**Positive-ion metabolite profile of serum from male C57BL/6J mice on plain drinking water after air exposure**

Serum was taken from 8-week-old male C57BL/6J mice that drank ordinary water for two weeks, were then held in ambient air for three hours, and were bled the next day. These animals are the plain-water, air-exposed control group of a study asking how the gut microbiome shapes the body's metabolic response to inhaled ozone. Metabolites were extracted with methanol and measured by ultra-high-performance liquid chromatography with positive-mode electrospray tandem mass spectrometry.

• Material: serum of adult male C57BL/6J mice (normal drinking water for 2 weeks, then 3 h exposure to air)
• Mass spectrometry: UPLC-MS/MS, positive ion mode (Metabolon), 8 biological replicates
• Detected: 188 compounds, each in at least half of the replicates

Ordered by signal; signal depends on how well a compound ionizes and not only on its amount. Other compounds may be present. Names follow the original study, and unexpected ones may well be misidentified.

• Leucine
• Creatine
• Phenylalanine
• Isoleucine
• Valine
• LPC 16:0
• LPC 18:2
• LPC 18:0
• Tryptophan
• CAR 2:0
• Tyrosine
• Proline
• Betaine
• Methionine
• Carnitine
• LPC 18:1
• Glutamine
• Methyl glucopyranoside
• Urea
• Serotonin
• LPC 20:4 (tentative)
• Choline
• LPC 16:0 (tentative)
• 2-Piperidinone
• Citrulline
• Stachydrine
• Indolepropionic acid
• LPC 18:0 (tentative)
• Nicotinamide
• gamma-Glutamylglutamine
• Creatinine
• Lysine
• Threonine
• N-delta-Acetylornithine
• Adenosine
• Cysteine-glutathione disulfide
• Glutathione disulfide
• Arginine
• Trigonelline
• Alanine
• Pipecolic acid
• CAR 3:0
• LPC 16:1 (tentative)
• 3-Ureidopropionic acid
• Glutamic acid
• gamma-Glutamylleucine
• Ectoine
• Deoxycarnitine
• LPC 18:3 (tentative)
• CAR 4:0
• Cytidine
• 2-Aminoadipic acid
• Homostachydrine (tentative)
• gamma-Glutamylalanine
• trans-4-Hydroxyproline
• ADMA or SDMA
• Phenylacetylglycine
• gamma-Glutamylphenylalanine
• Pro-Hyp-Pro
• gamma-Glutamylvaline
• N1-Methyl-2-pyridone-5-carboxamide
• 2-Aminobutyric acid
• gamma-Glutamylmethionine
• 2-Oxindole-3-acetic acid
• Methionine sulfoxide
• N-Acetylglutamine
• Corticosterone
• Ornithine
• Ergothioneine
• CAR 16:0
• N6-Acetyllysine
• Kynurenine
• gamma-Glutamyltyrosine
• N-Acetylhistidine
• Phenylpropionylglycine
• Isobutyrylcarnitine
• AMP
• Indolelactic acid
• Glycerophosphocholine
• Heme
• Isovalerylcarnitine
• Adipic acid
• Homocitrulline
• Deoxycytidine
• 3-Hydroxyisovalerylcarnitine
• gamma-Glutamylisoleucine (tentative)
• CAR 5:0
• N-Methylproline
• Indoleacetic acid
• gamma-Glutamylthreonine (tentative)
• Spermidine
• CAR 18:1
• Urocanic acid
• N-Acetyl-beta-alanine
• Pyroglutamine (tentative)
• 1-Methylimidazoleacetic acid
• Dimethylglycine
• CAR 18:2 (tentative)
• CAR 6:0
• gamma-Glutamyl-epsilon-lysine
• N-Acetylglutamic acid
• 2-Aminooctanoic acid
• 4-Guanidinobutanoic acid
• GMP
• CAR 18:0
• 1-Methyladenosine
• 5'-Methylthioadenosine
• CAR 14:0
• Imidazolelactic acid
• Thymidine
• 7-Methylguanine
• gamma-Glutamyltryptophan
• N-Acetylasparagine
• Hydroxybutyrylcarnitine (tentative)
• Ophthalmic acid
• N2-Acetyllysine
• N6,N6,N6-Trimethyllysine
• 5-Methyl-2'-deoxycytidine
• 1-(3-Aminopropyl)-2-pyrrolidone
• N-Acetylkynurenine
• gamma-Glutamylglutamic acid
• Imidazolepropionic acid
• Tiglylglycine
• Prolylglycine
• Daidzein
• CAR 14:1 (tentative)
• Xanthosine
• Pyridoxal
• N-Acetylarginine
• Serine
• S-Methylcysteine
• 3-Methylglutarylcarnitine
• Dihydrobiopterin
• Uracil
• 4-Hydroxybutyric acid
• 2-Aminoheptanoic acid
• N-Methylpipecolic acid
• N-Acetyl-1-methylhistidine (tentative)
• CAR 8:0
• 3-Methylcrotonylglycine
• N-Acetylputrescine
• 1-Methylguanosine
• N6-Succinyladenosine
• 4-Acetamidobutanoic acid
• Picolinic acid
• Succinylcarnitine
• Imidazoleacetic acid
• Dihydrouracil
• Xanthurenic acid
• C-Glycosyltryptophan
• CAR 12:0
• 5-Hydroxyindoleacetic acid
• Anthranilic acid
• Isobutyrylglycine
• Phenylcarnitine (tentative)
• N-Acetyl-3-methylhistidine (tentative)
• CAR 10:1
• S-Methylglutathione
• 2-Methylbutyrylglycine
• Riboflavin
• 1-Methylnicotinamide
• Oxindole
• Adenine
• Glutarylcarnitine
• CAR 5:1
• Acisoga
• Dihydrothymine
• CMP
• Guanine
• 3-Methoxytyrosine
• N4-Acetylcytidine
• 6-Oxopiperidine-2-carboxylic acid
• Guanidinosuccinic acid
• Dimethyl sulfone
• N-Acetylaspartylglutamic acid
• N6-Carbamoylthreonyladenosine
• Glycylleucine
• Isoleucylglycine
• Methyl indole-3-acetate
• N2,N2-Dimethylguanosine
• N-Acetylcarnosine
• Nicotinic acid riboside
• Glycylvaline
• Biopterin
• Glycitein
• 11-Dehydrocorticosterone
• Methylmalonylcarnitine
• Glycylisoleucine

Branched-chain and aromatic amino acids, creatine and several lysophosphatidylcholines lead the list, which is typical of mouse serum measured in positive mode. Compounds that come from the diet or gut bacteria are also present, including stachydrine, trigonelline and indolepropionic acid.